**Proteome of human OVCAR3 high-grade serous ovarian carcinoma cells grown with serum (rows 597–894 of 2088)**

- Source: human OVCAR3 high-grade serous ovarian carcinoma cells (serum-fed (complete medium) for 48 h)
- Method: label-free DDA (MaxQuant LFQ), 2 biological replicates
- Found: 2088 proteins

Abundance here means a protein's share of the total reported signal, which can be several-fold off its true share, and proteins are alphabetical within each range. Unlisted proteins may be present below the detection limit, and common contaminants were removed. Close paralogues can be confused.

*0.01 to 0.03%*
- AAMDC Mth938 domain-containing protein
- ABLIM1 Actin-binding LIM protein 1
- ACAA2 3-ketoacyl-CoA thiolase, mitochondrial
- ACAD9 Complex I assembly factor ACAD9, mitochondrial
- ACADVL Very long-chain specific acyl-CoA dehydrogenase, mitochondrial
- ACP1 Low molecular weight phosphotyrosine protein phosphatase
- ACTR1A Alpha-centractin
- ADH5 Alcohol dehydrogenase class-3
- AGPS Alkyldihydroxyacetonephosphate synthase, peroxisomal
- AGRN Agrin
- AHCY Adenosylhomocysteinase
- ALDH7A1 Alpha-aminoadipic semialdehyde dehydrogenase
- ALDOC Fructose-bisphosphate aldolase C
- ANXA3 Annexin A3
- ARCN1 Coatomer subunit delta
- ARHGAP1 Rho GTPase-activating protein 1
- ARPC1A Actin related protein 2/3 complex subunit 1A
- ARPC1B Actin-related protein 2/3 complex subunit 1B
- ARPC2 Actin-related protein 2/3 complex subunit 2
- ARPC4 Actin-related protein 2/3 complex subunit 4
- ARPC5L Actin-related protein 2/3 complex subunit 5-like protein
- ASAH1 Acid ceramidase
- ATAD3A/ATAD3B ATPase family AAA domain-containing protein 3A
- ATIC Bifunctional purine biosynthesis protein ATIC
- ATP1B3 Sodium/potassium-transporting ATPase subunit beta-3
- ATP5F1C ATP synthase F(1) complex subunit gamma, mitochondrial
- ATP5PB ATP synthase peripheral stalk subunit b, mitochondrial
- ATP6V1G1 V-type proton ATPase subunit G 1
- BAG3 BAG family molecular chaperone regulator 3
- BASP1 Brain acid soluble protein 1
- BID BH3-interacting domain death agonist
- BUB3 Mitotic checkpoint protein BUB3
- CAPN1 Calpain-1 catalytic subunit
- CAPZA2 F-actin-capping protein subunit alpha-2
- CBR1 Carbonyl reductase [NADPH] 1
- CBX5 Chromobox protein homolog 5
- CCDC47 PAT complex subunit CCDC47
- CCT7 T-complex protein 1 subunit eta
- CD59 CD59 glycoprotein
- CD9 CD9 antigen
- CDC37 Hsp90 co-chaperone Cdc37
- CDC42 Cell division control protein 42 homolog
- CHCHD2/CHCHD2P9 Coiled-coil-helix-coiled-coil-helix domain-containing protein 2
- CHTOP Chromatin target of PRMT1 protein
- CKMT1A Creatine kinase U-type, mitochondrial
- CLIC4 Chloride intracellular channel protein 4
- CLINT1 Clathrin interactor 1
- CLTB Clathrin light chain B
- CNOT3 CCR4-NOT transcription complex subunit 3
- COA4 Cytochrome c oxidase assembly factor 4 homolog, mitochondrial
- COPA Coatomer subunit alpha
- COPB1 Coatomer subunit beta
- COPB2 Coatomer subunit beta'
- COPE Coatomer subunit epsilon
- COPG1 Coatomer subunit gamma-1
- CPSF6 Cleavage and polyadenylation specificity factor subunit 6
- CSNK2A1/CSNK2A3 Casein kinase II subunit alpha
- CSNK2B Casein kinase II subunit beta
- CYB5A Cytochrome b5
- CYC1 Cytochrome c1, heme protein, mitochondrial
- DARS1 Aspartate--tRNA ligase, cytoplasmic
- DAZAP1 DAZ-associated protein 1
- DDX1 ATP-dependent RNA helicase DDX1
- DDX21 Nucleolar RNA helicase 2
- DDX3X ATP-dependent RNA helicase DDX3X
- DECR1 2,4-dienoyl-CoA reductase [(3E)-enoyl-CoA-producing], mitochondrial
- DIABLO Diablo IAP-binding mitochondrial protein
- DLD Dihydrolipoyl dehydrogenase, mitochondrial
- DNAJA2 DnaJ homolog subfamily A member 2
- DNAJC8 DnaJ homolog subfamily C member 8
- DNAJC9 DnaJ homolog subfamily C member 9
- DPP3 Dipeptidyl peptidase 3
- DSG2 Desmoglein-2
- DSTN Destrin
- DYNC1I2 Cytoplasmic dynein 1 intermediate chain 2
- DYNC1LI2 Cytoplasmic dynein 1 light intermediate chain 2
- EDF1 Endothelial differentiation-related factor 1
- EFTUD2 116 kDa U5 small nuclear ribonucleoprotein component
- EIF1/EIF1B Eukaryotic translation initiation factor 1
- EIF2A Eukaryotic translation initiation factor 2A
- EIF3A Eukaryotic translation initiation factor 3 subunit A
- EIF3H Eukaryotic translation initiation factor 3 subunit H
- EIF3I Eukaryotic translation initiation factor 3 subunit I
- EIF3M Eukaryotic translation initiation factor 3 subunit M
- EIF4A2 Eukaryotic initiation factor 4A-II
- EIF4A3 Eukaryotic initiation factor 4A-III
- EIF5 Eukaryotic translation initiation factor 5
- ELOB Elongin-B
- ELOC Elongin-C
- ENAH Protein enabled homolog
- EPHX1 Epoxide hydrolase 1
- EPRS1 Bifunctional glutamate/proline--tRNA ligase
- ERLIN2 Erlin-2
- ERO1A ERO1-like protein alpha
- ERP44 Endoplasmic reticulum resident protein 44
- ESYT1 Extended synaptotagmin-1
- ETFB Electron transfer flavoprotein subunit beta
- F11R Junctional adhesion molecule A
- FAHD1 Oxaloacetate tautomerase FAHD1, mitochondrial
- FAM162A Protein FAM162A
- FAM50A Protein FAM50A
- FARSA Phenylalanine--tRNA ligase alpha subunit
- FDPS Farnesyl pyrophosphate synthase
- FEN1 Flap endonuclease 1
- FIP1L1 Pre-mRNA 3'-end-processing factor FIP1
- FXR1 RNA-binding protein FXR1
- G3BP2 Ras GTPase-activating protein-binding protein 2
- GAR1 H/ACA ribonucleoprotein complex subunit 1
- GCSH Glycine cleavage system H protein, mitochondrial
- GLRX3 Glutaredoxin-3
- GNG12 Guanine nucleotide-binding protein G(I)/G(S)/G(O) subunit gamma-12
- GNPDA1 Glucosamine-6-phosphate deaminase 1
- GOLGB1 Golgin subfamily B member 1
- GOT2 Aspartate aminotransferase, mitochondrial
- GRB2 Growth factor receptor-bound protein 2
- GRN Progranulin
- GRSF1 G-rich sequence factor 1
- GSR Glutathione reductase, mitochondrial
- H1-10 Histone H1.10
- H2AC6/H2AC25/H2AC4 Histone H2A type 1-C
- HADH Hydroxyacyl-coenzyme A dehydrogenase, mitochondrial
- HDAC2 Histone deacetylase 2
- HINT2 Adenosine 5'-monophosphoramidase HINT2
- HM13 Signal peptide peptidase
- HNRNPUL2 Heterogeneous nuclear ribonucleoprotein U-like protein 2
- HSPH1 Heat shock protein 105 kDa
- IDH1 Isocitrate dehydrogenase [NADP] cytoplasmic
- IPO5 Importin-5
- ITGA3 Integrin alpha-3
- ITGB1 Integrin beta-1
- LAMTOR1 Ragulator complex protein LAMTOR1
- LMAN1 Protein ERGIC-53
- LRPAP1 Alpha-2-macroglobulin receptor-associated protein
- LSM3 U6 snRNA-associated Sm-like protein LSm3
- LSM8 U6 snRNA-associated Sm-like protein LSm8
- LZIC Protein LZIC
- M6PR Cation-dependent mannose-6-phosphate receptor
- MARS1 Methionine--tRNA ligase, cytoplasmic
- MAX Protein max
- MCM2 DNA replication licensing factor MCM2
- MCM4 DNA replication licensing factor MCM4
- MCM6 DNA replication licensing factor MCM6
- MCM7 DNA replication licensing factor MCM7
- MDH1 Malate dehydrogenase, cytoplasmic
- MISP Mitotic interactor and substrate of PLK1
- MRPL49 Large ribosomal subunit protein mL49
- MT-CO2 Cytochrome c oxidase subunit 2
- MYADM Myeloid-associated differentiation marker
- MYDGF Myeloid-derived growth factor
- NAMPT Nicotinamide phosphoribosyltransferase
- NARS1 Asparagine--tRNA ligase, cytoplasmic
- NDUFA5 NADH dehydrogenase [ubiquinone] 1 alpha subcomplex subunit 5
- NDUFAF2 NADH dehydrogenase [ubiquinone] 1 alpha subcomplex assembly factor 2
- NDUFS3 NADH dehydrogenase [ubiquinone] iron-sulfur protein 3, mitochondrial
- NDUFS6 NADH dehydrogenase [ubiquinone] iron-sulfur protein 6, mitochondrial
- NDUFV2 NADH dehydrogenase [ubiquinone] flavoprotein 2, mitochondrial
- NDUFV3 NADH dehydrogenase [ubiquinone] flavoprotein 3, mitochondrial
- NMT1 Glycylpeptide N-tetradecanoyltransferase 1
- NUDT21 Cleavage and polyadenylation specificity factor subunit 5
- NUMA1 Nuclear mitotic apparatus protein 1
- NUP62 Nuclear pore glycoprotein p62
- NUTF2 Nuclear transport factor 2
- OAT Ornithine aminotransferase, mitochondrial
- OTUB1 Ubiquitin thioesterase OTUB1
- PABPC4 Polyadenylate-binding protein 4
- PAK2 Serine/threonine-protein kinase PAK 2
- PARP1 Poly [ADP-ribose] polymerase 1
- PAX8 Paired box protein Pax-8
- PBXIP1 Pre-B-cell leukemia transcription factor-interacting protein 1
- PCBD1 Pterin-4-alpha-carbinolamine dehydratase
- PCNA Proliferating cell nuclear antigen
- PCNP PEST proteolytic signal-containing nuclear protein
- PDHA1 Pyruvate dehydrogenase E1 component subunit alpha, somatic form, mitochondrial
- PDLIM5 PDZ and LIM domain protein 5
- PDLIM7 PDZ and LIM domain protein 7
- PEBP1 Phosphatidylethanolamine-binding protein 1
- PFDN1 Prefoldin subunit 1
- PFDN5 Prefoldin subunit 5
- PIN4 Peptidyl-prolyl cis-trans isomerase NIMA-interacting 4
- PKP2 Plakophilin-2
- PLIN3 Perilipin-3
- PLS3 Plastin-3
- PNN Pinin
- PPFIBP1 Liprin-beta-1
- PPIF Peptidyl-prolyl cis-trans isomerase F, mitochondrial
- PPIL1 Peptidyl-prolyl cis-trans isomerase-like 1
- PPL Periplakin
- PPP1CB Serine/threonine-protein phosphatase PP1-beta catalytic subunit
- PPP1R12A Protein phosphatase 1 regulatory subunit 12A
- PPP2CA Serine/threonine-protein phosphatase 2A catalytic subunit alpha isoform
- PPT1 Palmitoyl-protein thioesterase 1
- PRDX2 Peroxiredoxin-2
- PRDX4 Peroxiredoxin-4
- PRKCI Protein kinase C iota type
- PRPF31 U4/U6 small nuclear ribonucleoprotein Prp31
- PRPF4 U4/U6 small nuclear ribonucleoprotein Prp4
- PSMA1 Proteasome subunit alpha type-1
- PSMA3 Proteasome subunit alpha type-3
- PSMA6 Proteasome subunit alpha type-6
- PSMB1 Proteasome subunit beta type-1
- PSMB4 Proteasome subunit beta type-4
- PSMB6 Proteasome subunit beta type-6
- PSMC1 26S proteasome regulatory subunit 4
- PSMC2 26S proteasome regulatory subunit 7
- PSMC5 26S proteasome regulatory subunit 8
- PSMD14 26S proteasome non-ATPase regulatory subunit 14
- PSME3 Proteasome activator complex subunit 3
- PSPC1 Paraspeckle component 1
- PTRH2 Peptidyl-tRNA hydrolase 2, mitochondrial
- PYCR1 Pyrroline-5-carboxylate reductase 1, mitochondrial
- PYGB Glycogen phosphorylase, brain form
- RAB1B/RAB1C Ras-related protein Rab-1B
- RAB2A Ras-related protein Rab-2A
- RAC1 Ras-related C3 botulinum toxin substrate 1
- RAE1 mRNA export factor RAE1
- RALY RNA-binding protein Raly
- RBBP7 Histone-binding protein RBBP7
- RCC1 Regulator of chromosome condensation
- RGS10 Regulator of G-protein signaling 10
- RNH1 Ribonuclease inhibitor
- RNPS1 RNA-binding protein with serine-rich domain 1
- RPL19 Large ribosomal subunit protein eL19
- RPL26/RPL26L1 Large ribosomal subunit protein uL24
- RPL34 Large ribosomal subunit protein eL34
- RPN2 Dolichyl-diphosphooligosaccharide--protein glycosyltransferase subunit 2
- RPS15 Small ribosomal subunit protein uS19
- RPS23 Small ribosomal subunit protein uS12
- RRBP1 Ribosome-binding protein 1
- RSF1 Remodeling and spacing factor 1
- RTCB RNA-splicing ligase RtcB homolog
- RTN3 Reticulon-3
- S100A14 Protein S100-A14
- S100A16 Protein S100-A16
- SARNP SAP domain-containing ribonucleoprotein
- SARS2 Serine--tRNA ligase, mitochondrial
- SART1 U4/U6.U5 tri-snRNP-associated protein 1
- SCAF4 SR-related and CTD-associated factor 4
- SDF2 Stromal cell-derived factor 2
- SDHA Succinate dehydrogenase [ubiquinone] flavoprotein subunit, mitochondrial
- SEPTIN2 Septin-2
- SEPTIN7 Septin-7
- SF3A1 Splicing factor 3A subunit 1
- SF3A3 Splicing factor 3A subunit 3
- SF3B4 Splicing factor 3B subunit 4
- SFXN1 Sideroflexin-1
- SKP1 S-phase kinase-associated protein 1
- SLC1A5 Neutral amino acid transporter B(0)
- SLC25A6 ADP/ATP translocase 3
- SLC2A1 Solute carrier family 2, facilitated glucose transporter member 1
- SLC7A5 Large neutral amino acids transporter small subunit 1
- SMARCC2 SWI/SNF complex subunit SMARCC2
- SNRNP70 U1 small nuclear ribonucleoprotein 70 kDa
- SNRPB/SNRPN Small nuclear ribonucleoprotein-associated proteins B and B'
- SNX12 Sorting nexin-12
- SON Protein SON
- SOX17 Transcription factor SOX-17
- SPINT2 Kunitz-type protease inhibitor 2
- SPON1 Spondin-1
- SRRM2 Serine/arginine repetitive matrix protein 2
- SSR4 Translocon-associated protein subunit delta
- STAU1 Double-stranded RNA-binding protein Staufen homolog 1
- SUMO1 Small ubiquitin-related modifier 1
- SUPT16H FACT complex subunit SPT16
- SUPT4H1 Transcription elongation factor SPT4
- SYAP1 Synapse-associated protein 1
- SYNE1 Nesprin-1
- TALDO1 Transaldolase
- TARS1 Threonine--tRNA ligase 1, cytoplasmic
- TCOF1 Treacle protein
- TCP1 T-complex protein 1 subunit alpha
- THRAP3 Thyroid hormone receptor-associated protein 3
- TIAL1 Nucleolysin TIAR
- TIMM9 Mitochondrial import inner membrane translocase subunit Tim9
- TJP1 Tight junction protein 1
- TMA7 Translation machinery-associated protein 7
- TMED9 Transmembrane emp24 domain-containing protein 9
- TOMM70 Mitochondrial import receptor subunit TOM70
- TP53BP1 TP53-binding protein 1
- TPP1 Tripeptidyl-peptidase 1
- TRAP1 Heat shock protein 75 kDa, mitochondrial
- TRIM25 E3 ubiquitin/ISG15 ligase TRIM25
- TRIM29 Tripartite motif-containing protein 29
- TSFM Elongation factor Ts, mitochondrial
- TTC1 Tetratricopeptide repeat protein 1
- TWF1 Twinfilin-1
- TXNRD1 Thioredoxin reductase 1, cytoplasmic
- UBA1 Ubiquitin-like modifier-activating enzyme 1
- UBE2D3 Ubiquitin-conjugating enzyme E2 D3
- UMPS Uridine 5'-monophosphate synthase
- UQCRFS1/UQCRFS1P1 Cytochrome b-c1 complex subunit Rieske, mitochondrial
- VAMP3/VAMP2 Vesicle-associated membrane protein 3
- VAPA Vesicle-associated membrane protein-associated protein A
- VBP1 Prefoldin subunit 3
- WDHD1 WD repeat and HMG-box DNA-binding protein 1
- XPO1 Exportin-1
- YAP1 Transcriptional coactivator YAP1
- ZNF326 DBIRD complex subunit ZNF326
- ZNRD2 Protein ZNRD2